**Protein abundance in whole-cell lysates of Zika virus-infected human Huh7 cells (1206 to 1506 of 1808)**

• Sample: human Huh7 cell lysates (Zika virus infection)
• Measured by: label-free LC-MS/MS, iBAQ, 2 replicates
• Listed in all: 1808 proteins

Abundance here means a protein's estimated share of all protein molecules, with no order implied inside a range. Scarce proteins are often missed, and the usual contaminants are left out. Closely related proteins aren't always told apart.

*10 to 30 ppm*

| gene | protein name |
| --- | --- |
| ACIN1 | Apoptotic chromatin condensation inducer in the nucleus |
| ADAM9 | Disintegrin and metalloproteinase domain-containing protein 9 |
| ADAR | Double-stranded RNA-specific adenosine deaminase |
| ADSL | Adenylosuccinate lyase |
| ADSS2 | Adenylosuccinate synthetase isozyme 2 |
| AFG3L2 | Mitochondrial inner membrane m-AAA protease component AFG3L2 |
| AGRN/PLOD2 | Agrin |
| AK6 | Adenylate kinase isoenzyme 6 |
| AKR7A2 | Aflatoxin B1 aldehyde reductase member 2 |
| ALDH9A1 | 4-trimethylaminobutyraldehyde dehydrogenase |
| AP1G1 | AP-1 complex subunit gamma-1 |
| ARHGAP5 | Rho GTPase-activating protein 5 |
| ARL8B/ARL8A | ADP-ribosylation factor-like protein 8B |
| ARMT1 | Damage-control phosphatase ARMT1 |
| ARPC1A | Actin-related protein 2/3 complex subunit 1A |
| ARPC3 | Actin-related protein 2/3 complex subunit 3 |
| ARSL | Arylsulfatase L |
| ASF1A | Histone chaperone ASF1A |
| ATP6V1E1 | V-type proton ATPase subunit E 1 |
| ATXN10 | Ataxin-10 |
| ATXN2L | Ataxin-2-like protein |
| AUP1 | Lipid droplet-regulating VLDL assembly factor AUP1 |
| BACC1 | BPTF-associated chromatin complex component 1 |
| BAG3 | BAG family molecular chaperone regulator 3 |
| BAG6 | Large proline-rich protein BAG6 |
| BAX | Apoptosis regulator BAX |
| BCLAF1 | Bcl-2-associated transcription factor 1 |
| BUB1B | Mitotic checkpoint serine/threonine-protein kinase BUB1 beta |
| BZW2 | eIF5-mimic protein 1 |
| CA2 | Carbonic anhydrase 2 |
| CAPN1 | Calpain-1 catalytic subunit |
| CAT | Catalase |
| CD2BP2 | CD2 antigen cytoplasmic tail-binding protein 2 |
| CDC5L | Cell division cycle 5-like protein |
| CEACAM1 | Cell adhesion molecule CEACAM1 |
| CHAT/NDUFS1 | Choline O-acetyltransferase |
| CHERP | Calcium homeostasis endoplasmic reticulum protein |
| CLIC4 | Chloride intracellular channel protein 4 |
| CNFN | Cornifelin |
| COMT | Catechol O-methyltransferase |
| CPM | Carboxypeptidase M |
| CPVL | Probable serine carboxypeptidase CPVL |
| CRB1 | Protein crumbs homolog 1 |
| CRELD2 | Protein disulfide isomerase CRELD2 |
| CRKL | Crk-like protein |
| CTCF | Transcriptional repressor CTCF |
| DCXR | L-xylulose reductase |
| DDX23 | Probable ATP-dependent RNA helicase DDX23 |
| DDX24 | ATP-dependent RNA helicase DDX24 |
| DDX54 | ATP-dependent RNA helicase DDX54 |
| DHX30 | ATP-dependent RNA helicase DHX30 |
| DHX36/PPA2 | ATP-dependent DNA/RNA helicase DHX36 |
| DLG1 | Disks large homolog 1 |
| DMD | Dystrophin |
| DNAJC10 | DnaJ homolog subfamily C member 10 |
| DNAJC11 | DnaJ homolog subfamily C member 11 |
| DNM1L | Dynamin-1-like protein |
| DPM1 | Dolichol-phosphate mannosyltransferase subunit 1 |
| DSG2 | Desmoglein-2 |
| EDC3 | Enhancer of mRNA-decapping protein 3 |
| EEA1 | Early endosome antigen 1 |
| EHD1 | EH domain-containing protein 1 |
| EIF2A | Eukaryotic translation initiation factor 2A |
| EIF2B5 | Translation initiation factor eIF2B subunit epsilon |
| EIF4E/EIF4E1B | Eukaryotic translation initiation factor 4E |
| EIF4G2 | Eukaryotic translation initiation factor 4 gamma 2 |
| ELMOD2 | ELMO domain-containing protein 2 |
| EMC1 | ER membrane protein complex subunit 1 |
| EMD | Emerin |
| EML4 | Echinoderm microtubule-associated protein-like 4 |
| ENPP1 | Ectonucleotide pyrophosphatase/phosphodiesterase family member 1 |
| EPB41L2 | Band 4.1-like protein 2 |
| ERLEC1 | Endoplasmic reticulum lectin 1 |
| ERO1A | ERO1-like protein alpha |
| ETF1 | Eukaryotic peptide chain release factor subunit 1 |
| EXOSC2 | Exosome complex component RRP4 |
| EXOSC5 | Exosome complex component RRP46 |
| EXOSC8 | Exosome complex component RRP43 |
| FAH | Fumarylacetoacetase |
| FAM151A | Protein FAM151A |
| FAM162A | Protein FAM162A |
| FAM98B | Protein FAM98B |
| FARSA | Phenylalanine--tRNA ligase alpha subunit |
| FKBP3 | Peptidyl-prolyl cis-trans isomerase FKBP3 |
| G3BP2 | Ras GTPase-activating protein-binding protein 2 |
| GAK | Cyclin-G-associated kinase |
| GAR1 | H/ACA ribonucleoprotein complex subunit 1 |
| GCN1 | Stalled ribosome sensor GCN1 |
| GEMIN2 | Gem-associated protein 2 |
| GGCT | Gamma-glutamylcyclotransferase |
| GID8 | Glucose-induced degradation protein 8 homolog |
| GIGYF2 | GRB10-interacting GYF protein 2 |
| GLIS2 | Zinc finger protein GLIS2 |
| GNAI1 | Guanine nucleotide-binding protein G(i) subunit alpha-1 |
| GNAI2 | Guanine nucleotide-binding protein G(i) subunit alpha-2 |
| GNL3 | Guanine nucleotide-binding protein-like 3 |
| GPC4 | Glypican-4 |
| GPS1 | COP9 signalosome complex subunit 1 |
| GSTM1/GSTM4 | Glutathione S-transferase Mu 1 |
| GTF3A | Transcription factor IIIA |
| GTPBP4 | GTP-binding protein 4 |
| GUSB/PFKM | Beta-glucuronidase |
| H1-1 | Histone H1.1 |
| HDAC2 | Histone deacetylase 2 |
| HEXA | Beta-hexosaminidase subunit alpha |
| HEXB | Beta-hexosaminidase subunit beta |
| HIBCH/ADAM5 | 3-hydroxyisobutyryl-CoA hydrolase, mitochondrial |
| HOXA4/TFAM | Homeobox protein Hox-A4 |
| HS2ST1 | Heparan sulfate 2-O-sulfotransferase 1 |
| HSPA2 | Heat shock-related 70 kDa protein 2 |
| HSPA4L | Heat shock 70 kDa protein 4L |
| ICAM1 | Intercellular adhesion molecule 1 |
| IGF2BP2 | Insulin-like growth factor 2 mRNA-binding protein 2 |
| IPO4 | Importin-4 |
| IPO9 | Importin-9 |
| IRGQ | Immunity-related GTPase family Q protein |
| ISCU/RBSN | Iron-sulfur cluster assembly enzyme ISCU |
| ISOC2 | Isochorismatase domain-containing protein 2 |
| KDM1A | Lysine-specific histone demethylase 1A |
| KIAA2013 | Uncharacterized protein KIAA2013 |
| KIF5B | Kinesin-1 heavy chain |
| KISS1 | Metastasis-suppressor KiSS-1 |
| KLHL22 | Kelch-like protein 22 |
| KLHL9/LARS1 | Kelch-like protein 9 |
| KPNA3 | Importin subunit alpha-4 |
| LAMB1 | Laminin subunit beta-1 |
| LAMTOR5 | Ragulator complex protein LAMTOR5 |
| LIMA1 | LIM domain and actin-binding protein 1 |
| LMO7 | LIM domain only protein 7 |
| LRRFIP1 | Leucine-rich repeat flightless-interacting protein 1 |
| MAPK14 | Mitogen-activated protein kinase 14 |
| METAP2 | Methionine aminopeptidase 2 |
| MGME1 | Mitochondrial genome maintenance exonuclease 1 |
| MICOS13 | MICOS complex subunit MIC13 |
| MRTO4 | mRNA turnover protein 4 homolog |
| MTDH | Protein LYRIC |
| MVD | Diphosphomevalonate decarboxylase |
| MVP | Major vault protein |
| MYBBP1A | Myb-binding protein 1A |
| NAMPT | Nicotinamide phosphoribosyltransferase |
| NAPA | Alpha-soluble NSF attachment protein |
| NDRG4 | Protein NDRG4 |
| NDUFA10/NDUFC2 | NADH dehydrogenase [ubiquinone] 1 alpha subcomplex subunit 10, mitochondrial |
| NECTIN2 | Nectin-2 |
| NGDN | Neuroguidin |
| NIFK | MKI67 FHA domain-interacting nucleolar phosphoprotein |
| NIP7 | 60S ribosome subunit biogenesis protein NIP7 homolog |
| NIPAL2 | NIPA-like protein 2 |
| NIT2 | Omega-amidase NIT2 |
| NLE1 | Notchless protein homolog 1 |
| NMT1 | Glycylpeptide N-tetradecanoyltransferase 1 |
| NOLC1 | Nucleolar and coiled-body phosphoprotein 1 |
| NPEPPS | Puromycin-sensitive aminopeptidase |
| NPTX2 | Neuronal pentraxin-2 |
| NSF | Vesicle-fusing ATPase |
| NSUN2 | RNA cytosine C(5)-methyltransferase NSUN2 |
| NUCB2 | Nucleobindin-2 |
| NUFIP2 | FMR1-interacting protein NUFIP2 |
| NUP160 | Nuclear pore complex protein Nup160 |
| NUP205 | Nuclear pore complex protein Nup205 |
| NUP50 | Nuclear pore complex protein Nup50 |
| NUP88 | Nuclear pore complex protein Nup88 |
| OAZ1 | Ornithine decarboxylase antizyme 1 |
| OXSR1 | Serine/threonine-protein kinase OSR1 |
| PCBD1 | Pterin-4-alpha-carbinolamine dehydratase |
| PDLIM7 | PDZ and LIM domain protein 7 |
| PEPD | Xaa-Pro dipeptidase |
| PFDN5 | Prefoldin subunit 5 |
| PGM1 | Phosphoglucomutase-1 |
| PGM2 | Phosphopentomutase |
| PIGK | GPI-anchor transamidase |
| PIGU | GPI-anchor transamidase component PIGU |
| PKHD1 | Fibrocystin |
| PLA2G12B | Group XIIB secretory phospholipase A2-like protein |
| PLBD2 | Putative phospholipase B-like 2 |
| PLD1 | Phospholipase D1 |
| PLIN2 | Perilipin-2 |
| PLRG1 | Pleiotropic regulator 1 |
| PNPLA8/SARS2 | Calcium-independent phospholipase A2-gamma |
| POFUT1 | GDP-fucose protein O-fucosyltransferase 1 |
| POLR1G | DNA-directed RNA polymerase I subunit RPA34 |
| PPIG | Peptidyl-prolyl cis-trans isomerase G |
| PPP1CB | Serine/threonine-protein phosphatase PP1-beta catalytic subunit |
| PPP1CC | Serine/threonine-protein phosphatase PP1-gamma catalytic subunit |
| PPP1R12A | Protein phosphatase 1 regulatory subunit 12A |
| PPP1R7 | Protein phosphatase 1 regulatory subunit 7 |
| PPP3CA | Protein phosphatase 3 catalytic subunit alpha |
| PPP6C | Serine/threonine-protein phosphatase 6 catalytic subunit |
| PPT2 | Lysosomal thioesterase PPT2 |
| PRCP | Lysosomal Pro-X carboxypeptidase |
| PRPF40A | Pre-mRNA-processing factor 40 homolog A |
| PRPF6 | Pre-mRNA-processing factor 6 |
| PRPF8 | Pre-mRNA-processing-splicing factor 8 |
| PRPS1/PRPS1L1/PRPS2 | Ribose-phosphate pyrophosphokinase 1 |
| PSMD6 | 26S proteasome non-ATPase regulatory subunit 6 |
| PTBP3 | Polypyrimidine tract-binding protein 3 |
| PTGES2 | Prostaglandin E synthase 2 |
| PTPN1 | Tyrosine-protein phosphatase non-receptor type 1 |
| PWP1 | Periodic tryptophan protein 1 homolog |
| PYM1 | Partner of Y14 and mago |
| RAB18 | Ras-related protein Rab-18 |
| RAB3B | Ras-related protein Rab-3B |
| RAD21 | Double-strand-break repair protein rad21 homolog |
| RAD23A | UV excision repair protein RAD23 homolog A |
| RANBP2 | E3 SUMO-protein ligase RanBP2 |
| RAP1A | Ras-related protein Rap-1A |
| RBM25 | RNA-binding protein 25 |
| RBM28 | RNA-binding protein 28 |
| RBMS1/LMOD1 | RNA-binding motif, single-stranded-interacting protein 1 |
| RCE1 | CAAX prenyl protease 2 |
| RERE/SUCLA2 | Arginine-glutamic acid dipeptide repeats protein |
| RFC4 | Replication factor C subunit 4 |
| RRP1B | Ribosomal RNA processing protein 1 homolog B |
| RSU1 | Ras suppressor protein 1 |
| SART3 | Spliceosome associated factor 3, U4/U6 recycling protein |
| SBDS | Ribosome maturation protein SBDS |
| SCAMP1 | Secretory carrier-associated membrane protein 1 |
| SCARB2 | Lysosome membrane protein 2 |
| SCRN1 | Secernin-1 |
| SEC23IP | SEC23-interacting protein |
| SEC24C | Protein transport protein Sec24C |
| SERPINB1 | Leukocyte elastase inhibitor |
| SF3A2 | Splicing factor 3A subunit 2 |
| SGPL1 | Sphingosine-1-phosphate lyase 1 |
| SH3GLB1 | Endophilin-B1 |
| SLC25A4 | ADP/ATP translocase 1 |
| SLC38A2 | Sodium-coupled neutral amino acid symporter 2 |
| SLC7A1 | High affinity cationic amino acid transporter 1 |
| SMARCA5 | SWI/SNF-related matrix-associated actin-dependent regulator of chromatin subfamily A member 5 |
| SMIM20 | Small integral membrane protein 20 |
| SMU1 | WD40 repeat-containing protein SMU1 |
| SNRNP200 | U5 small nuclear ribonucleoprotein 200 kDa helicase |
| SNW1 | SNW domain-containing protein 1 |
| SPON1/MCCC2 | Spondin-1 |
| SREBF1/DLST | Sterol regulatory element-binding protein 1 |
| SRP68 | Signal recognition particle subunit SRP68 |
| SRPX | Sushi repeat-containing protein SRPX |
| SRRM2 | Serine/arginine repetitive matrix protein 2 |
| STAU1 | Double-stranded RNA-binding protein Staufen homolog 1 |
| STRBP | Spermatid perinuclear RNA-binding protein |
| STRN3 | Striatin-3 |
| STX3 | Syntaxin-3 |
| SUCLG2 | Succinate--CoA ligase [GDP-forming] subunit beta, mitochondrial |
| SUMF2 | Inactive C-alpha-formylglycine-generating enzyme 2 |
| TACC1/TACC2 | Transforming acidic coiled-coil-containing protein 1 |
| TACC3 | Transforming acidic coiled-coil-containing protein 3 |
| TBCE | Tubulin-specific chaperone E |
| TBL2 | Transducin beta-like protein 2 |
| TEDC1 | Tubulin epsilon and delta complex protein 1 |
| TERF2IP | Telomeric repeat-binding factor 2-interacting protein 1 |
| TIAM1 | Rho guanine nucleotide exchange factor TIAM1 |
| TIMM23/TIMM23B | Mitochondrial import inner membrane translocase subunit Tim23 |
| TJP2 | Tight junction protein 2 |
| TM9SF2 | Transmembrane 9 superfamily member 2 |
| TMEM120A/NAA15 | Transmembrane protein 120A |
| TMEM126A | Transmembrane protein 126A |
| TMEM255A/PITRM1 | Transmembrane protein 255A |
| TOM1 | Target of Myb1 membrane trafficking protein |
| TPP1 | Tripeptidyl-peptidase 1 |
| TRIO | Triple functional domain protein |
| TRMT10C | tRNA methyltransferase 10 homolog C |
| TRMT112 | Multifunctional methyltransferase subunit TRM112-like protein |
| TRMT61A | tRNA (adenine(58)-N(1))-methyltransferase catalytic subunit TRMT61A |
| TSN | Translin |
| UBQLN4 | Ubiquilin-4 |
| USP10 | Ubiquitin carboxyl-terminal hydrolase 10 |
| UTRN | Utrophin |
| VSNL1 | Visinin-like protein 1 |
| WNT8B | Protein Wnt-8b |
| YBX3 | Y-box-binding protein 3 |
| YTHDF3/YTHDF1 | YTH domain-containing family protein 3 |
| ZC3H15 | Zinc finger CCCH domain-containing protein 15 |

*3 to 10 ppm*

| gene name | description |
| --- | --- |
| AHR | Aryl hydrocarbon receptor |
| ANPEP | Aminopeptidase N |
| CADM1 | Cell adhesion molecule 1 |
| CBS | Cystathionine beta-synthase |
| CHD4 | Chromodomain-helicase-DNA-binding protein 4 |
| CTNNBL1 | Beta-catenin-like protein 1 |
| DYNC2I2/DNAJA3 | Cytoplasmic dynein 2 intermediate chain 2 |
| EPPK1 | Epiplakin |
| FTSJ3 | pre-rRNA 2'-O-ribose RNA methyltransferase FTSJ3 |
| GBA1 | Lysosomal acid glucosylceramidase |
| GNL2 | Nucleolar GTP-binding protein 2 |
| IDE | Insulin-degrading enzyme |
| IGF2R | Cation-independent mannose-6-phosphate receptor |
| ITGAM | Integrin alpha-M |
| IVD/HSD3B2 | Isovaleryl-CoA dehydrogenase, mitochondrial |
| LPA/PDHA1 | Apolipoprotein(a) |
| MTREX | Exosome RNA helicase MTR4 |
| NAT10 | RNA cytidine acetyltransferase |
| NCLN | BOS complex subunit NCLN |
| PIGT | GPI-anchor transamidase component PIGT |
| PSMD5 | 26S proteasome non-ATPase regulatory subunit 5 |
| PXN | Paxillin |
| RBM17 | Splicing factor 45 |
| REEP6/PGAM5 | Receptor expression-enhancing protein 6 |
| SAP18 | Histone deacetylase complex subunit SAP18 |
| TCERG1 | Transcription elongation regulator 1 |
| TMX1 | Thioredoxin-related transmembrane protein 1 |
| UPF1 | Regulator of nonsense transcripts 1 |
| VAPB | Vesicle-associated membrane protein-associated protein B/C |